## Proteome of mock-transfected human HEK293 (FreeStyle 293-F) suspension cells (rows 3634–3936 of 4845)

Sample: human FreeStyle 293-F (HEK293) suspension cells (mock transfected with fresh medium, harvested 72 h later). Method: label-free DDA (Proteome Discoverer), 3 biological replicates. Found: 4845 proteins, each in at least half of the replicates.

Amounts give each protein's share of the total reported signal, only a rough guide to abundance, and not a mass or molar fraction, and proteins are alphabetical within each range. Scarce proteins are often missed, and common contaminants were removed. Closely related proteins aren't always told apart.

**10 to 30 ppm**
ANKS1A (Ankyrin repeat and SAM domain-containing protein 1A) [A0A3B3ISP1]; ASRGL1 (Isoaspartyl peptidase/L-asparaginase) [Q7L266]; ATG4B (Cysteine protease ATG4B) [Q9Y4P1]; BIN1 (Myc box-dependent-interacting protein 1) [O00499]; BORCS5 (BLOC-1-related complex subunit 5) [Q969J3]; CALCB (Calcitonin gene-related peptide 2) [P10092]; CDK7 (Cell division protein kinase 7) [D6R9G1]; CDKAL1 (Threonylcarbamoyladenosine tRNA methylthiotransferase) [Q5VV42]; CEP85 (Centrosomal protein of 85 kDa) [Q6P2H3]; COA6 (Cytochrome c oxidase assembly factor 6 homolog) [Q5JTJ3]; COMMD5 (COMM domain-containing protein 5) [Q9GZQ3]; CRYZL1 (Quinone oxidoreductase-like protein 1) [O95825]; DENND10 (DENN domain-containing protein 10) [Q8TCE6]; DHX40 (Probable ATP-dependent RNA helicase DHX40) [Q8IX18]; ERLEC1 (Endoplasmic reticulum lectin 1) [Q96DZ1].
FAIM (Fas apoptotic inhibitory molecule 1) [Q9NVQ4]; FAM91A1 (Protein FAM91A1) [Q658Y4]; FKBP15 (FK506-binding protein 15) [Q5T1M5]; FURIN (Furin) [P09958]; GTF2A1 (Transcription initiation factor IIA subunit 1) [P52655]; H3BQ06 (Rab-GAP TBC domain-containing protein); HDHD2 (Haloacid dehalogenase-like hydrolase domain-containing protein 2) [Q9H0R4]; HIGD2A (HIG1 domain family member 2A, mitochondrial) [Q9BW72]; HSPA2 (Heat shock-related 70 kDa protein 2) [P54652]; IQCB1 (IQ calmodulin-binding motif-containing protein 1) [Q15051]; JAM3 (Junctional adhesion molecule C) [Q9BX67]; KIF21A (Kinesin-like protein KIF21A) [Q7Z4S6]; LIPA (Lysosomal acid lipase/cholesteryl ester hydrolase) [A0A0A0MT32]; LRRFIP2 (Leucine-rich repeat flightless-interacting protein 2) [Q9Y608]; MAEA (E3 ubiquitin-protein transferase MAEA) [Q7L5Y9].
MED18 (Mediator of RNA polymerase II transcription subunit 18) [Q9BUE0]; OGFR (Opioid growth factor receptor) [Q9NZT2]; OVCA2 (Esterase OVCA2) [Q8WZ82]; OXNAD1 (Oxidoreductase NAD-binding domain-containing protein 1) [Q96HP4]; PDRG1 (p53 and DNA damage-regulated protein 1) [Q9NUG6]; PGM2L1 (Glucose 1,6-bisphosphate synthase) [Q6PCE3]; PLCB3 (1-phosphatidylinositol 4,5-bisphosphate phosphodiesterase beta-3) [Q01970]; PODXL (Podocalyxin) [O00592]; POLG2 (DNA polymerase subunit gamma-2) [Q9UHN1]; POLR2G (DNA-directed RNA polymerase II subunit RPB7) [P62487]; PPHLN1 (Periphilin-1) [Q8NEY8]; RNGTT (mRNA-capping enzyme) [O60942]; RPAP2 (Putative RNA polymerase II subunit B1 CTD phosphatase RPAP2) [Q8IXW5]; RPP38 (Ribonuclease P protein subunit p38) [P78345]; SEC24B (Protein transport protein Sec24B) [O95487].
SELENOF (Selenoprotein F) [A0A087X1G7]; SLC4A7 (Anion exchange protein) [H7C3C4]; SMDT1 (Essential MCU regulator, mitochondrial) [Q9H4I9]; STAM2 (Signal transducing adapter molecule 2) [O75886]; TMX4 (Thioredoxin-related transmembrane protein 4) [Q9H1E5]; TRAM1 (Translocating chain-associated membrane protein 1) [Q15629]; TRAPPC1 (Trafficking protein particle complex subunit 1) [Q9Y5R8]; TTC19 (Tetratricopeptide repeat protein 19, mitochondrial) [Q6DKK2]; UBE4B (Ubiquitin conjugation factor E4 B) [O95155]; UNC119B (Protein unc-119 homolog B) [A6NIH7]; USP36 (Ubiquitin carboxyl-terminal hydrolase 36) [Q9P275]; VPS13C (Intermembrane lipid transfer protein VPS13C) [Q709C8]; WASF1 (Actin-binding protein WASF1) [Q92558]; WDTC1 (WD and tetratricopeptide repeats protein 1) [Q8N5D0]; YES1 (Tyrosine-protein kinase) [J3QRU1].
ZC3HC1 (Zinc finger C3HC-type protein 1) [Q86WB0].

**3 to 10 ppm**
AAGAB (Alpha- and gamma-adaptin-binding protein p34) [Q6PD74]; ABHD11 (Protein ABHD11) [H7BZ58]; ACE (Angiotensin-converting enzyme) [A0A0A0MSN4]; ACP3 (Prostatic acid phosphatase) [P15309]; ADAM10 (Disintegrin and metalloproteinase domain-containing protein 10) [O14672]; AGPAT1 (1-acyl-sn-glycerol-3-phosphate acyltransferase alpha) [Q99943]; AIDA (Axin interactor, dorsalization-associated protein) [Q96BJ3]; AKT2 (RAC-beta serine/threonine-protein kinase) [P31751]; ALAD (Delta-aminolevulinic acid dehydratase) [P13716]; ALG6 (Dolichyl pyrophosphate Man9GlcNAc2 alpha-1,3-glucosyltransferase) [Q9Y672].
ARHGAP35 (Rho GTPase-activating protein 35) [Q9NRY4]; ASAH1 (Acid ceramidase) [A0A1B0GUE3]; ATF7IP (Activating transcription factor 7-interacting protein 1) [Q6VMQ6]; ATG16L1 (Autophagy-related protein 16-1) [E7EVC7]; ATG5 (Autophagy protein 5) [Q9H1Y0]; ATP1B1 (Sodium/potassium-transporting ATPase subunit beta-1) [P05026]; AVEN (Cell death regulator Aven) [Q9NQS1]; AVL9 (Late secretory pathway protein AVL9 homolog) [B8ZZW5]; B3GNT5 (Lactosylceramide 1,3-N-acetyl-beta-D-glucosaminyltransferase) [Q9BYG0]; B4GALT4 (Beta-1,4-galactosyltransferase 4) [O60513].
BLOC1S3 (Biogenesis of lysosome-related organelles complex 1 subunit 3) [Q6QNY0]; BLOC1S4 (Biogenesis of lysosome-related organelles complex 1 subunit 4) [Q9NUP1]; BMP1 (Bone morphogenetic protein 1) [P13497]; C5orf22 (UPF0489 protein C5orf22) [Q49AR2]; CAMK2G (Calcium/calmodulin-dependent protein kinase) [Q8WU40]; CBR4 (3-oxoacyl-[acyl-carrier-protein] reductase) [Q8N4T8]; CBX8 (Chromobox protein homolog 8) [Q9HC52]; CCDC8 (Coiled-coil domain-containing protein 8) [Q9H0W5]; CD276 (CD276 antigen) [Q5ZPR3]; CEP97 (Centrosomal protein of 97 kDa) [Q8IW35].
CFAP36 (Cilia- and flagella-associated protein 36) [Q96G28]; CHAF1A (Chromatin assembly factor 1 subunit A) [Q13111]; CHMP1B (Charged multivesicular body protein 1b) [Q7LBR1]; CHMP3 (Charged multivesicular body protein 3) [Q9Y3E7]; CIAO2A (Cytosolic iron-sulfur assembly component 2A) [Q9H5X1]; CNOT11 (CCR4-NOT transcription complex subunit 11) [Q9UKZ1]; COL6A2 (Collagen alpha-2(VI) chain) [P12110]; COMMD1 (COMM domain-containing protein 1) [Q8N668]; COMMD6 (COMM domain-containing protein 6) [Q7Z4G1]; CPXM1 (Probable carboxypeptidase X1) [Q96SM3].
CR2 (Complement receptor type 2) [P20023]; CRAT (Carnitine O-acetyltransferase) [P43155]; CSTF2T (Cleavage stimulation factor subunit 2 tau variant) [Q9H0L4]; CTU1 (Cytoplasmic tRNA 2-thiolation protein 1) [Q7Z7A3]; CUEDC2 (CUE domain-containing protein 2) [Q9H467]; CXXC1 (CXXC-type zinc finger protein 1) [A0A669KB29]; DDX24 (ATP-dependent RNA helicase DDX24) [Q9GZR7]; DEGS1 (Sphingolipid delta(4)-desaturase DES1) [O15121]; DERL2 (Derlin-2) [Q9GZP9]; DIDO1 (Death-inducer obliterator 1) [Q9BTC0].
DIPK2A (Divergent protein kinase domain 2A) [Q8NDZ4]; DOLPP1 (Dolichyldiphosphatase 1) [Q86YN1]; DPH5 (Diphthine methyl ester synthase) [Q9H2P9]; DSCR3 (Vacuolar protein sorting-associated protein 26C) [A8MTY9]; DUS2 (tRNA-dihydrouridine(20) synthase) [E7EUN9]; EDIL3 (EGF-like repeat and discoidin I-like domain-containing protein 3) [O43854]; EIF1B (Eukaryotic translation initiation factor 1b) [O60739]; ENDOD1 (Endonuclease domain-containing 1 protein) [O94919]; ENPP4 (Bis(5'-adenosyl)-triphosphatase ENPP4) [Q9Y6X5]; EPS8 (Epidermal growth factor receptor kinase substrate 8) [Q12929].
EXOC5 (Exocyst complex component 5) [O00471]; EXT1 (Exostosin-1) [Q16394]; FAS (Tumor necrosis factor receptor superfamily member 6) [P25445]; FIG4 (Polyphosphoinositide phosphatase) [Q92562]; FNBP4 (Formin-binding protein 4) [Q8N3X1]; FOXRED1 (FAD-dependent oxidoreductase domain-containing protein 1) [Q96CU9]; FPGS (Folylpolyglutamate synthase, mitochondrial) [Q05932]; FSTL1 (Follistatin-related protein 1) [Q12841]; GCSH (Glycine cleavage system H protein, mitochondrial) [A0A1W2PQV2]; GDAP1 (Ganglioside-induced differentiation-associated protein 1) [Q8TB36].
GGT7 (Glutathione hydrolase 7) [Q9UJ14]; GLIPR2 (Golgi-associated plant pathogenesis-related protein 1) [Q9H4G4]; GLTP (Glycolipid transfer protein) [Q9NZD2]; GM2A (Ganglioside GM2 activator) [P17900]; GNL3L (Guanine nucleotide binding protein-like 3 (Nucleolar)-like, isoform CRA_b) [A0A6I8PS19]; GOLPH3L (Golgi phosphoprotein 3-like) [Q9H4A5]; GOLT1B (Vesicle transport protein GOT1B) [Q9Y3E0]; GPAA1 (GPI-anchor transamidase component GPAA1) [O43292]; GPC3 (Glypican-3) [P51654]; GPN3 (GPN-loop GTPase 3) [Q9UHW5].
GPR180 (Integral membrane protein GPR180) [Q86V85]; GPR89B (Golgi pH regulator B) [P0CG08]; GPT2 (Alanine aminotransferase 2) [Q8TD30]; GRPEL2 (GrpE protein homolog 2, mitochondrial) [Q8TAA5]; GTSE1 (G2 and S phase-expressed protein 1) [Q9NYZ3]; HAUS6 (HAUS augmin-like complex subunit 6) [Q5VY60]; HMGA2 (High mobility group protein HMGI-C) [P52926]; HSPB8 (Heat shock protein beta-8) [Q9UJY1]; HTRA2 (Serine protease HTRA2, mitochondrial) [O43464]; ICAM5 (Intercellular adhesion molecule 5) [Q9UMF0].
IGFBP5 (Insulin-like growth factor-binding protein 5) [P24593]; INCENP (Inner centromere protein) [Q9NQS7]; INTS12 (Integrator complex subunit 12) [Q96CB8]; ISCA2 (Iron-sulfur cluster assembly 2 homolog, mitochondrial) [Q86U28]; KIAA1671 (Uncharacterized protein KIAA1671) [Q9BY89]; KIF1B (Kinesin family member 1Bbeta isoform II) [Q4R9M9]; KIF22 (Kinesin-like protein KIF22) [Q14807]; KLRG2 (Killer cell lectin-like receptor subfamily G member 2) [A4D1S0]; KYAT1 (Kynurenine--oxoglutarate transaminase 1) [Q16773]; LAMP2 (Lysosome-associated membrane glycoprotein 2) [P13473].
LENG8 (Leukocyte receptor cluster member 8) [A0A087WUE4]; LMAN2L (VIP36-like protein) [Q9H0V9]; LMBRD1 (Lysosomal cobalamin transport escort protein LMBD1) [Q9NUN5]; LMO7 (LIM domain only protein 7) [E9PMT2]; LOXL3 (Lysyl oxidase homolog 3) [P58215]; MAIP1 (m-AAA protease-interacting protein 1, mitochondrial) [Q8WWC4]; MAPRE3 (Microtubule-associated protein RP/EB family member 3) [C9JB30]; MARS2 (Methionine--tRNA ligase, mitochondrial) [Q96GW9]; MAX (Protein max) [G3V5L1]; MEAK7 (MTOR-associated protein MEAK7) [Q6P9B6].
MED24 (Mediator complex subunit 24) [F5GY88]; METTL15 (12S rRNA N(4)-cytidine methyltransferase METTL15) [A6NJ78]; METTL7A (Methyltransferase-like protein 7A) [F8VQX6]; MGME1 (Mitochondrial genome maintenance exonuclease 1) [Q9BQP7]; MIEF1 (Mitochondrial ribosome and complex I assembly factor AltMIEF1) [L0R8F8]; MKLN1 (Muskelin) [Q9UL63]; MLH1 (DNA mismatch repair protein Mlh1) [A0A669KBK2]; MRFAP1 (MORF4 family-associated protein 1) [Q9Y605]; MRPL42 (Large ribosomal subunit protein mL42) [Q9Y6G3]; MRPS10 (Small ribosomal subunit protein uS10m) [P82664].
MRPS24 (Small ribosomal subunit protein uS3m) [Q96EL2]; MT-ND1 (NADH-ubiquinone oxidoreductase chain 1) [P03886]; MT-ND5 (NADH-ubiquinone oxidoreductase chain 5) [P03915]; MTMR1 (Phosphatidylinositol-3,5-bisphosphate 3-phosphatase) [F8WA39]; MVK (Mevalonate kinase) [F5H8H2]; MYO5A (Unconventional myosin-Va) [F8WE88]; NCOA5 (Nuclear receptor coactivator 5) [Q9HCD5]; NDC80 (Kinetochore protein NDC80 homolog) [O14777]; NDUFAF1 (Complex I intermediate-associated protein 30, mitochondrial) [H0YNB7]; NDUFAF7 (Protein arginine methyltransferase NDUFAF7, mitochondrial) [Q7L592].
NEPRO (Nucleolus and neural progenitor protein) [Q6NW34]; NES (Nestin) [P48681]; NHERF2 (Na(+)/H(+) exchange regulatory cofactor NHE-RF2) [Q15599]; NHP2 (Ribonucloprotein) [D6RCB9]; NOTCH2 (Neurogenic locus notch homolog protein 2) [Q04721]; NRP1 (Neuropilin) [E9PEP6]; NSRP1 (Coiled-coil domain-containing protein 55) [A0A024QZ33]; NT5C3A (5'-nucleotidase) [X6RM59]; NT5DC3 (5'-nucleotidase domain-containing protein 3) [Q86UY8]; NUDT16L1 (Tudor-interacting repair regulator protein) [K7EIN2].
NVL (Nuclear valosin-containing protein-like) [O15381]; OSBPL2 (Oxysterol-binding protein) [A0A2R8Y690]; OTUD6B (Deubiquitinase OTUD6B) [Q8N6M0]; PACSIN3 (Protein kinase C and casein kinase substrate in neurons protein 3) [A0A0C4DGG1]; PAPLN (Papilin) [O95428]; PARL (Presenilins-associated rhomboid-like protein, mitochondrial) [A0A1W2PS40]; PCBD1 (Pterin-4-alpha-carbinolamine dehydratase) [P61457]; PCF11 (Pre-mRNA cleavage complex 2 protein Pcf11) [E9PKN0]; PDGFA (Platelet-derived growth factor subunit A) [P04085]; PDK3 ([Pyruvate dehydrogenase (acetyl-transferring)] kinase isozyme 3, mitochondrial) [Q15120].
PEA15 (Astrocytic phosphoprotein PEA-15) [Q15121]; PHACTR4 (Phosphatase and actin regulator 4) [Q8IZ21]; PHC2 (Polyhomeotic-like protein 2) [A0A0A0MSI2]; PIK3C3 (Phosphatidylinositol 3-kinase catalytic subunit type 3) [A8MYT4]; PLEKHA5 (Pleckstrin homology domain-containing family A member 5) [Q9HAU0]; POLB (DNA polymerase beta) [E7EW18]; POLR3D (DNA-directed RNA polymerase III subunit RPC4) [P05423]; PPP3R1 (Calcineurin subunit B type 1) [F6U1T9]; PRKD2 (Serine/threonine-protein kinase D2) [Q9BZL6]; PRKG1 (cGMP-dependent protein kinase 1) [Q13976].
PRORP (Mitochondrial ribonuclease P catalytic subunit) [O15091]; PTBP3 (Polypyrimidine tract-binding protein 3) [O95758]; PTPN6 (Tyrosine-protein phosphatase non-receptor type 6) [P29350]; RABAC1 (PRA1 family protein) [M0R3D4]; RABGAP1L (Rab GTPase-activating protein 1-like) [Q5R372]; RAD18 (RING-type E3 ubiquitin transferase RAD18) [F8WE49]; RAF1 (RAF proto-oncogene serine/threonine-protein kinase) [P04049]; RAPGEF6 (Rap guanine nucleotide exchange factor 6) [A0A5F9ZHG7]; RAVER2 (Ribonucleoprotein PTB-binding 2) [Q9HCJ3]; RBMS1 (RNA-binding motif, single-stranded-interacting protein 1) [F6Y5H0].
RCOR1 (REST corepressor 1) [Q9UKL0]; RDH13 (Retinol dehydrogenase 13) [Q8NBN7]; REL (Proto-oncogene c-Rel) [Q04864]; RFTN1 (Raft-linking protein, isoform CRA_c) [G3XAJ6]; RHOC (Rho-related GTP-binding protein RhoC) [Q5JR08]; RHOT2 (Mitochondrial Rho GTPase 2) [Q8IXI1]; RMDN1 (Regulator of microtubule dynamics protein 1) [Q96DB5]; RNF213 (E3 ubiquitin-protein ligase RNF213) [A0A0A0MTC1]; RRP8 (Ribosomal RNA-processing protein 8) [O43159]; RSBN1L (Lysine-specific demethylase RSBN1L) [Q6PCB5].
RTN4IP1 (NAD(P)H oxidoreductase RTN4IP1, mitochondrial) [Q8WWV3]; SCAF11 (Protein SCAF11) [Q99590]; SCOC (Short coiled-coil protein) [Q9UIL1]; SDR39U1 (Epimerase family protein SDR39U1) [Q9NRG7]; SELENOI (Ethanolaminephosphotransferase 1) [Q9C0D9]; SEMA3D (Semaphorin-3D) [O95025]; SEMA3F (Semaphorin-3F) [Q13275]; SEPTIN10 (Septin-10) [Q9P0V9]; SETDB1 (Histone-lysine N-methyltransferase SETDB1) [Q15047]; SGTB (Small glutamine-rich tetratricopeptide repeat-containing protein beta) [Q96EQ0].
SH3BGRL2 (SH3 domain-binding glutamic acid-rich-like protein 2) [Q9UJC5]; SLC35A4 (SLC35A4 upstream open reading frame protein) [L0R6Q1]; SLC44A2 (Choline transporter-like protein 2) [Q8IWA5]; SLC7A1 (High affinity cationic amino acid transporter 1) [P30825]; SLMAP (Sarcolemmal membrane-associated protein) [Q14BN4]; SMAP2 (Stromal membrane-associated protein 2) [Q8WU79]; SMARCB1 (SWI/SNF-related matrix-associated actin-dependent regulator of chromatin subfamily B member 1) [G5E975]; SMARCD1 (SWI/SNF-related matrix-associated actin-dependent regulator of chromatin subfamily D member 1) [Q96GM5]; SMG9 (Nonsense-mediated mRNA decay factor SMG9) [Q9H0W8]; SPECC1 (Cytospin-B) [Q5M775].
SPICE1 (Spindle and centriole-associated protein 1) [Q8N0Z3]; SRA1 (Steroid receptor RNA activator 1) [Q9HD15]; SRCAP (Helicase SRCAP) [A0A0A0MS59]; STK3 (Serine/threonine-protein kinase 3) [Q13188]; STK38 (Serine/threonine-protein kinase 38) [Q15208]; STK39 (STE20/SPS1-related proline-alanine-rich protein kinase) [Q9UEW8]; STOM (Stomatin) [P27105]; SYF2 (Pre-mRNA-splicing factor SYF2) [O95926]; SYNGR1 (Synaptogyrin-1) [B5MCD7]; TAF9B (Transcription initiation factor TFIID subunit 9B) [Q9HBM6].
TBC1D17 (TBC1 domain family member 17) [M0R2L2]; TBK1 (Serine/threonine-protein kinase TBK1) [A0A494C0A8]; TDP1 (Tyrosyl-DNA phosphodiesterase 1) [Q9NUW8]; TEFM (Transcription elongation factor, mitochondrial) [Q96QE5]; TIPIN (TIMELESS-interacting protein) [Q9BVW5]; TMEM237 (Transmembrane protein 237) [F2Z329]; TMX2 (Thioredoxin-related transmembrane protein 2) [Q9Y320]; TNFRSF10B (Tumor necrosis factor receptor superfamily member 10B) [O14763]; TOMM6 (Mitochondrial import receptor subunit TOM6 homolog) [Q96B49]; TOR1A (Torsin-1A) [O14656].
TP53I3 (Quinone oxidoreductase PIG3) [Q53FA7]; TRAPPC2L (Trafficking protein particle complex subunit 2-like protein) [H3BP13]; TRIP10 (Cdc42-interacting protein 4) [Q15642]; TSC22D2 (TSC22 domain family protein 2) [O75157]; TTC13 (Tetratricopeptide repeat protein 13) [Q8NBP0]; TTI1 (TELO2-interacting protein 1 homolog) [O43156]; TTK (Dual specificity protein kinase TTK) [P33981]; TUBGCP3 (Gamma-tubulin complex component 3) [Q96CW5]; TXNDC16 (Thioredoxin domain-containing protein 16) [Q9P2K2]; UBE2C (Ubiquitin-conjugating enzyme E2 C) [O00762].
UBE2E1 (Ubiquitin-conjugating enzyme E2 E1) [H7C061]; UBE2H (Ubiquitin-conjugating enzyme E2 H) [P62256]; UBE2Q1 (Ubiquitin-conjugating enzyme E2 Q1) [Q7Z7E8]; ULBP2 (UL16-binding protein 2) [Q9BZM5]; USP13 (Ubiquitin carboxyl-terminal hydrolase 13) [Q92995]; WDR13 (WD repeat-containing protein 13) [Q9H1Z4]; WDR47 (WD repeat-containing protein 47) [O94967]; WDR7 (WD repeat-containing protein 7) [Q9Y4E6]; YIPF4 (Protein YIPF4) [Q9BSR8]; YJU2 (Splicing factor YJU2) [Q9BW85].
ZKSCAN8 (Zinc finger protein with KRAB and SCAN domains 8) [Q15776]; ZMYM2 (Zinc finger MYM-type protein 2) [Q9UBW7].